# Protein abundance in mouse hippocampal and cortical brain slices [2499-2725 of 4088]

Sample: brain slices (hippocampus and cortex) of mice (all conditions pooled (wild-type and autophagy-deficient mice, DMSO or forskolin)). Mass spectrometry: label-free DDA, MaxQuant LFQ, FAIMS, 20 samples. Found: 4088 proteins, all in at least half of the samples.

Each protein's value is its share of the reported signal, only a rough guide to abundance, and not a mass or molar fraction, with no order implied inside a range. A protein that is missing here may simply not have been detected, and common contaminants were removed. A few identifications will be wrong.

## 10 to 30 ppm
symbol	protein name
Abcb8	Mitochondrial potassium channel ATP-binding subunit
Acads	Short-chain specific acyl-CoA dehydrogenase, mitochondrial
Acp6	Lysophosphatidic acid phosphatase type 6
Acss2	Acetyl-coenzyme A synthetase, cytoplasmic
Adcy1	Adenylate cyclase type 1
Adprs	ADP-ribosylhydrolase ARH3
Afg1l	AFG1-like ATPase
Als2	Alsin
Ampd3	AMP deaminase 3
Anxa3	Annexin A3
Apba2	Amyloid-beta A4 precursor protein-binding family A member 2
Apbb1	Amyloid beta precursor protein binding family B member 1
Aplp2	Amyloid beta precursor like protein 2
Arl8b	ADP-ribosylation factor-like protein 8B
Asl	Argininosuccinate lyase
Ate1	Arginyl-tRNA--protein transferase 1
Atg7	Ubiquitin-like modifier-activating enzyme ATG7
Atg9a	Autophagy-related protein 9A
Atp5mj	ATP synthase F(0) complex subunit j, mitochondrial
Atp9a	Probable phospholipid-transporting ATPase IIA
Atxn10	Ataxin-10
Babam1	BRISC and BRCA1-A complex member 1
Bag5	BAG family molecular chaperone regulator 5
Bckdha	2-oxoisovalerate dehydrogenase subunit alpha, mitochondrial
Bckdhb	2-oxoisovalerate dehydrogenase subunit beta, mitochondrial
Bcl2l2/Pabpn1	Bcl-2-like protein 2
Ca1	Carbonic anhydrase 1
Camk1	Calcium/calmodulin-dependent protein kinase type 1
Capn1	Calpain-1 catalytic subunit
Cbx1	Chromobox protein homolog 1
Cbx5	Chromobox protein homolog 5
Cck	Cholecystokinin
Ccz1	Vacuolar fusion protein CCZ1 homolog
Cd99l2	CD99 antigen-like protein 2
Cdk18	Cyclin-dependent kinase 18
Chchd4	Mitochondrial intermembrane space import and assembly protein 40
Chkb	Choline/ethanolamine kinase
Clec16a	Protein CLEC16A
Clip3	CAP-Gly domain-containing linker protein 3
Clvs2	Clavesin-2
Cops8	COP9 signalosome complex subunit 8
Coq6	Ubiquinone biosynthesis monooxygenase COQ6, mitochondrial
Cplx3	Complexin-3
Cpt1a	Carnitine O-palmitoyltransferase 1, liver isoform
Crbn	Protein cereblon
Crkl	Crk-like protein
Crot	Peroxisomal carnitine O-octanoyltransferase
Csnk1g1	Casein kinase I isoform gamma-1
Cspg4	Chondroitin sulfate proteoglycan 4
Cstf2	Cleavage stimulation factor subunit 2
Ctsa	Lysosomal protective protein
Cx3cl1	Fractalkine
Dcaf7	DDB1- and CUL4-associated factor 7
Dcakd	Dephospho-CoA kinase domain-containing protein
Dcun1d5	DCN1-like protein 5
Ddx46	Probable ATP-dependent RNA helicase DDX46
Dgkq	Diacylglycerol kinase theta
Diras1	GTP-binding protein Di-Ras1
Dnaja4	DnaJ homolog subfamily A member 4
Dpp9	Dipeptidyl peptidase 9
Dpy19l1	Protein C-mannosyl-transferase DPY19L1
Dsg4	Desmoglein-4
Dtymk	Thymidylate kinase
Echdc1	Ethylmalonyl-CoA decarboxylase
Eefsec	Selenocysteine-specific elongation factor
Efr3a	Protein EFR3 homolog A
Eif1ax/Eif1a	Eukaryotic translation initiation factor 1A, X-chromosomal
Eif2b4	Translation initiation factor eIF2B subunit delta
Eif3i	Eukaryotic translation initiation factor 3 subunit I
Eif3j1/Eif3j2	Eukaryotic translation initiation factor 3 subunit J-A
Ephb3	Ephrin type-B receptor 3
Epn2	Epsin 2
Eps15	Epidermal growth factor receptor substrate 15
Erlec1	Endoplasmic reticulum lectin 1
Etf1	Eukaryotic peptide chain release factor subunit 1
Evi5l	Ecotropic viral integration site 5 like
Exoc6	Exocyst complex component 6
Fam114a2	Protein FAM114A2
Fam135b	Protein FAM135B
Fam169a	Soluble lamin-associated protein of 75 kDa
Fcsk	L-fucose kinase
Fn3k	Fructosamine-3-kinase
Gatad2b	Transcriptional repressor p66-beta
Gcc2	GRIP and coiled-coil domain-containing protein 2
Gng13	Guanine nucleotide-binding protein G(I)/G(S)/G(O) subunit gamma-13
Gpc4	Glypican-4
Gpx1	Glutathione peroxidase 1
Grik3	Glutamate receptor ionotropic, kainate 3
Grm1	Metabotropic glutamate receptor 1
Gspt2	Eukaryotic peptide chain release factor GTP-binding subunit ERF3B
Gstk1	Glutathione S-transferase kappa 1
Guk1	Guanylate kinase
Hace1	E3 ubiquitin-protein ligase HACE1
Hcfc1	Host cell factor 1
Hdac6	Protein deacetylase HDAC6
Hdgfl2	Hepatoma-derived growth factor-related protein 2
Hdhd2	Haloacid dehalogenase-like hydrolase domain-containing protein 2
Hnrnpul1	Heterogeneous nuclear ribonucleoprotein U-like protein 1
Igf2r	Cation-independent mannose-6-phosphate receptor
Inpp1	Inositol polyphosphate 1-phosphatase
Ipcef1	Interactor protein for cytohesin exchange factors 1
Kctd4	BTB/POZ domain-containing protein KCTD4
Kifap3	Kinesin-associated protein 3
Letmd1	LETM1 domain-containing protein 1
Lnpep	Leucyl-cystinyl aminopeptidase
Luzp1	Leucine zipper protein 1
Lyrm4	LYR motif-containing protein 4
Lysmd1	LysM and putative peptidoglycan-binding domain-containing protein 1
Lztfl1	Leucine zipper transcription factor-like protein 1
Macrod1	ADP-ribose glycohydrolase MACROD1
Map4k3	Mitogen-activated protein kinase kinase kinase kinase 3
Mast1	Microtubule-associated serine/threonine-protein kinase 1
Mblac2	Acyl-coenzyme A thioesterase MBLAC2
Me2	NAD-dependent malic enzyme, mitochondrial
Mobp	Myelin-associated oligodendrocyte basic protein
Mrpl40	Large ribosomal subunit protein mL40
Mrpl9	Large ribosomal subunit protein bL9m
Mrps2	Small ribosomal subunit protein uS2m
Mta2	Metastasis-associated protein MTA2
Mtmr2	Phosphatidylinositol-3,5-bisphosphate 3-phosphatase MTMR2
Myl1	Myosin light chain 1/3, skeletal muscle isoform
Nav1	Neuron navigator 1
Nebl	LIM zinc-binding domain-containing Nebulette
Nid1	Nidogen-1
Nudcd3	NudC domain-containing protein 3
Nudt2	Bis(5'-nucleosyl)-tetraphosphatase [asymmetrical]
Numa1	Nuclear mitotic apparatus protein 1
Nup107	Nuclear pore complex protein Nup107
Ophn1	Oligophrenin-1
Papss1	Bifunctional 3'-phosphoadenosine 5'-phosphosulfate synthase 1
Parp1	Poly [ADP-ribose] polymerase 1
Pds5b	Sister chromatid cohesion protein PDS5 homolog B
Pfdn2	Prefoldin subunit 2
Phpt1	14 kDa phosphohistidine phosphatase
Pikfyve	1-phosphatidylinositol 3-phosphate 5-kinase
Pip4k2a	Phosphatidylinositol 5-phosphate 4-kinase type-2 alpha
Pip5k1a	Phosphatidylinositol 4-phosphate 5-kinase type-1 alpha
Plekha5	Pleckstrin homology domain containing, family A member 5
Polr2b	DNA-directed RNA polymerase II subunit RPB2
Ppp1cc	Serine/threonine-protein phosphatase PP1-gamma catalytic subunit
Ppt1	Palmitoyl-protein thioesterase 1
Preb	Guanine nucleotide-exchange factor SEC12
Prmt8	Protein arginine N-methyltransferase 8
Prpf4	U4/U6 small nuclear ribonucleoprotein Prp4
Prps2	Ribose-phosphate pyrophosphokinase 2
Prrc2c	Protein PRRC2C
Ptpn1	Tyrosine-protein phosphatase non-receptor type 1
Rab39b	Ras-related protein Rab-39B
Raph1	Ras association (RalGDS/AF-6) and pleckstrin homology domains 1
Rasa3	Ras GTPase-activating protein 3
Rasal2	RAS protein activator like 2
Rasgrp1	RAS guanyl-releasing protein 1
Rdh11	Retinol dehydrogenase 11
Ric8a	Chaperone Ric-8A
Rin1	Ras and Rab interactor 1
Ripor1	Rho family-interacting cell polarization regulator 1
RO60	RNA-binding protein Ro60
Rps15	Small ribosomal subunit protein uS19
Rras	Ras-related protein R-Ras
Rtn4r	Reticulon-4 receptor
Scg3	Secretogranin-3
Sec16a	Protein transport protein Sec16A
Sema4d	Semaphorin-4D
Sez6l	Seizure 6-like protein
Sf3a3	Splicing factor 3A subunit 3
Shmt2	Serine hydroxymethyltransferase, mitochondrial
Shroom2	Protein Shroom2
Sirt5	NAD-dependent protein deacylase sirtuin-5, mitochondrial
Slc25a18	Mitochondrial glutamate carrier 2
Slc27a1	Long-chain fatty acid transport protein 1
Slc30a3	Probable proton-coupled zinc antiporter SLC30A3
Slc39a12	Zinc transporter ZIP12
Slc9a6	Sodium/hydrogen exchanger 6
Smc3	Structural maintenance of chromosomes protein 3
Snrk	SNF-related serine/threonine-protein kinase
Snrpb2	U2 small nuclear ribonucleoprotein B''
Snx30	Sorting nexin-30
Snx6	Sorting nexin-6
Spart	Spartin
Spon1	Spondin-1
Srsf10	Serine/arginine-rich splicing factor 10
Stk24	Serine/threonine-protein kinase 24
Sugp2	SURP and G-patch domain-containing protein 2
Sun1	SUN domain-containing protein 1
Svip	Small VCP/p97-interacting protein
Synpr	Synaptoporin
Synrg	Synergin gamma
Syt12	Synaptotagmin-12
Syt3	Synaptotagmin-3
Tacc2	Transforming acidic coiled-coil-containing protein 2
Taf15	TAF15 RNA polymerase II, TATA box binding protein (TBP)-associated factor
Taok2	Serine/threonine-protein kinase TAO2
Tars3	Threonine--tRNA ligase 2, cytoplasmic
Tesc	Calcineurin B homologous protein 3
Tex264	Testis-expressed protein 264 homolog
Th	Tyrosine 3-monooxygenase
Them6	Protein THEM6
Thsd7a	Thrombospondin type-1 domain-containing protein 7A
Tigar	Fructose-2,6-bisphosphatase TIGAR
Tmem121b	Transmembrane protein 121B
Tmem132a	Transmembrane protein 132A
Tmsb15l	Thymosin beta 15b like
Tnpo3	Transportin-3
Top2b	DNA topoisomerase 2-beta
Trappc12	Trafficking protein particle complex subunit 12
Trappc14	Trafficking protein particle complex subunit 14
Trim46	Tripartite motif-containing protein 46
Tsnax	Translin-associated protein X
Tspoap1	Peripheral-type benzodiazepine receptor-associated protein 1
Ttc1	Tetratricopeptide repeat protein 1
Ttpal	Alpha-tocopherol transfer protein-like
Tubgcp2	Gamma-tubulin complex component 2
Tubgcp3	Gamma-tubulin complex component 3
Ube2f	NEDD8-conjugating enzyme UBE2F
Unc80	Protein unc-80 homolog
Usp15	Ubiquitin carboxyl-terminal hydrolase 15
Vac14	Protein VAC14 homolog
Vbp1	Prefoldin subunit 3
Vps18	Vacuolar protein sorting-associated protein 18 homolog
Wdfy1	WD repeat and FYVE domain-containing protein 1
Xkr4	XK-related protein 4
Ylpm1	YLP motif-containing protein 1
Ythdf1	YTH domain-containing family protein 1
Zdhhc5	Palmitoyltransferase ZDHHC5
Znf512	Zinc finger protein 512
Znfx1	NFX1-type zinc finger-containing protein 1
Zzef1	Zinc finger ZZ-type and EF-hand domain-containing protein 1